# Homo sapiens CALCRL (Calcitonin gene-related peptide type 1 receptor)

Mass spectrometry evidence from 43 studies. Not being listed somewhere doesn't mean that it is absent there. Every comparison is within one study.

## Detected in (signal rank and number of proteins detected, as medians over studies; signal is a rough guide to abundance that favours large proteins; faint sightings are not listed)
- endothelial colony forming cells — #990 of 8300 (1 study)
- aortic endothelial cells — #1800 of 6100 (2 studies, 1300 to 2300)
- HUVEC — #1800 of 6000 (3 studies, 1200 to 1900)
- kidney endothelial cells — #2300 of 8500 (1 study)
- liver endothelial cells — #2300 of 8400 (1 study)
- diffuse intrinsic pontine glioma cells — #1500 of 3300 (1 study)
- lung endothelial cells — #2400 of 8500 (1 study)
- lung microvascular endothelial cells — #1900 of 4600 (1 study)
- brain endothelial cells — #2600 of 8500 (1 study)
- cardiac endothelial cells — #2800 of 8400 (1 study)
- liver sinusoidal endothelial cells — #2700 of 6800 (1 study)
- occipital artery — #2100 of 4200 (1 study)
- medulla oblongata — #1800 of 2900 (1 study)
- thoracic aorta — #2800 of 6800 (1 study)
- glioblastoma primary cells — #1900 of 3200 (1 study)
- LGG275 astrocytoma cells — #2500 of 5300 (1 study)
- internal thoracic artery endothelial cells — #1900 of 3000 (1 study)
- lung — #2100 of 3400 (5 studies, 860 to 4000)
- brain microvascular endothelial cells — #2900 of 6500 (2 studies, 2700 to 3100)
- iPSC-derived endothelial cells — #3000 of 6700 (1 study)
- endothelial cells — #2400 of 4300 (1 study)
- brainstem — #2500 of 4000 (1 study)
- monocyte-derived mature dendritic cells (Homo sapiens with Human alphaherpesvirus 2) — #2600 of 3800 (1 study)
- bile duct — #2900 of 4600 (1 study)
- temporal artery — #2700 of 4200 (1 study)
- blood outgrowth endothelial cells — #4000 of 8300 (1 study)
- coronary artery endothelial cells — #3000 of 4800 (1 study)
- umbilical vein endothelial cells — #3400 of 5900 (3 studies, 2700 to 3600)
- liver — #3500 of 6000 (4 studies, 3000 to 5300)
- kidney — #4200 of 6400 (1 study)
- lentoid bodies — #5200 of 8700 (1 study)
- Merkel cell carcinoma xenograft tumor (Homo sapiens with Mus musculus) — #6100 of 11000 (1 study)
- colorectal tumor — #6700 of 10000 (1 study)

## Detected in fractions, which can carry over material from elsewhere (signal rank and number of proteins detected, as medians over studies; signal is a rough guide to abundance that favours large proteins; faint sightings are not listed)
- umbilical vein endothelial cells, mitochondria — #730 of 2900 (1 study)

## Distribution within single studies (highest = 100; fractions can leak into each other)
- CAL-51 cells 100, HCC1143 cells 44, MDA-MB-157 cells 32, BT-20 cells 23, down to SUM149PT cells 16
- SUM185PE cells 100, MDA-MB-231 cells 31, BT-549 cells 30, HCC1937 cells 29, down to MDA-MB-468 cells 23

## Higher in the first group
- doxycycline-induced EWSR1-FLI1 knockdown vs untreated, in human EW-1 Ewing sarcoma cells with doxycycline-inducible EWSR1-FLI1 shRNA: 2.7x (n=3)
- 5 µM FRB56 vs untreated, in patient-derived GNS166 glioma stem cells cultured as adherent neural stem cell cultures: 2.1x (n=4)
- iPSC-derived endothelial cells (day 21) vs undifferentiated iPSCs, in human iPSC-derived endothelial cells vs human induced pluripotent stem cells: quantified only in iEC (n=3)
- day 5 vs day 3 of doxycycline-induced NGN3 differentiation, in human NGN3-inducible iPSC-derived neurons (NGN3m line) differentiated in culture: quantified only in Day 5 (n=3)
- hepatocellular carcinoma tumor vs adjacent non-tumor tissue, in liver tissue from patients with hepatocellular carcinoma: 1.6x (n=124)
- rosiglitazone vs DMSO (8 days), in in vitro differentiated human SGBS adipocytes: 2x (n=3)
- laminar shear stress vs static, in human umbilical vein endothelial cells (HUVEC) cultured under flow or static conditions: 2.3x (n=4)
- laminar vs oscillatory shear stress, in human umbilical vein endothelial cells (HUVEC) cultured under flow or static conditions: 2.3x (n=4)

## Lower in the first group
- lung tumor vs normal tumor-adjacent tissue, in lung tissue of non-small cell lung cancer patients: 7.3x (n=25)

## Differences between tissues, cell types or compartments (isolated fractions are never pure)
- blood outgrowth endothelial cells vs umbilical vein endothelial cells, both untreated, in Homo sapiens: 3.1x lower (n=3)
- immortalized HCMEC/D3 cells vs primary HBMVEC, in Homo sapiens: 10x lower (n=3)
- HUVECs vs iPSCs, in Homo sapiens: quantified only in HUVEC (n=3)
- CD44-negative GLAST-negative oligodendrocyte-like cells vs CD44-positive GLAST-positive astrocyte-like cells, in sorted cells of the IDH1-mutant astrocytoma-derived line LGG275 after growth factor withdrawal: 1.8x lower (n=3)